fkbp9 Peptidylprolyl isomerase, Danio rerio

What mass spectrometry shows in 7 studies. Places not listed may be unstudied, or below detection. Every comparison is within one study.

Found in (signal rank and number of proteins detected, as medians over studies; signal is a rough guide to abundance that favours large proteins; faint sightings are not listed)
- PAC2 cells; no. 340 of 6400 (1 study)
- embryo; no. 260 of 1500 (1 study)
- endothelial cells; no. 560 of 2000 (1 study)
- larval trunk; no. 1200 of 5700 (1 study)
- larva; no. 1200 of 3700 (2 studies, 550 to 1900)
- atrium; no. 2400 of 5300 (1 study)
- ventricle; no. 2800 of 5000 (1 study)

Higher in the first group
- zebrafish PAC2 embryonic cell line cultured cells | day 28 (late stationary phase) vs day 4 (early exponential phase) | 1.7-fold (n=3)